Conditioned-medium proteins from human MHCC97L hepatocellular carcinoma cells overexpressing sortilin versus empty vector

Sortilin, encoded by SORT1, is a sorting receptor that carries cargo, including some lysosomal enzymes, between the Golgi, endosomes and the cell surface, and its extracellular domain can be shed. MHCC97L human liver cancer cells overexpressing SORT1 were compared with cells carrying an empty vector. Medium conditioned by each line was concentrated and depleted of albumin, then analysed by label-free LC-MS/MS to see how sortilin alters what the cells release.

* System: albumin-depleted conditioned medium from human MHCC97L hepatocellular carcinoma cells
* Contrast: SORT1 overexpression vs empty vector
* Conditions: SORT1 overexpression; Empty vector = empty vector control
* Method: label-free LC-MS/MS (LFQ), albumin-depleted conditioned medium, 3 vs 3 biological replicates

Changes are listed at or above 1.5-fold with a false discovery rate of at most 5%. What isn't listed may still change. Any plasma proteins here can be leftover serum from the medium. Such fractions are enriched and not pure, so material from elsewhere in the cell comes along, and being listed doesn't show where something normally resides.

Of 980 proteins tested, 6 were higher and 10 lower in “SORT1 overexpression” than in “Empty vector”.

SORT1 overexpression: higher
Gene	Description	Factor	Replicates agreeing
SORT1	Sortilin	200x	3/3
VCAN	Versican core protein	2.4x	3/3
ATP6V1A	V-type proton ATPase catalytic subunit A	2x	3/3
DYNLL1	Dynein light chain 1, cytoplasmic	1.8x	3/3
EIF6	Eukaryotic translation initiation factor 6	1.7x	3/3
TPP1	Tripeptidyl-peptidase 1	1.5x	3/3

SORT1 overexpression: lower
Gene	Protein	Factor	Replicates agreeing
RPL7	Large ribosomal subunit protein uL30	4.4x	3/3
TMSB4X	Thymosin beta-4	4.2x	3/3
TUBA1B	Tubulin alpha-1B chain	3.1x	3/3
NUCB2	Nucleobindin-2	2.4x	3/3
HSPA9	Stress-70 protein, mitochondrial	2x	3/3
RPS3A	Small ribosomal subunit protein eS1	1.9x	3/3
PVR	Poliovirus receptor	1.9x	3/3
EEF1A1P5/EEF1A1	Putative elongation factor 1-alpha-like 3	1.7x	3/3
HNRNPU	Heterogeneous nuclear ribonucleoprotein U	1.7x	3/3
HDGF	Hepatoma-derived growth factor	1.6x	3/3

Sortilin itself rises far more than any other protein, consistent with its shed form appearing in the medium. The other increases include the proteoglycan versican and the lysosomal protease tripeptidyl-peptidase 1. Several of the decreases are normally intracellular, such as ribosomal proteins, tubulin and the mitochondrial chaperone HSPA9, which may reflect differences in vesicle release or cell leakage rather than secretion.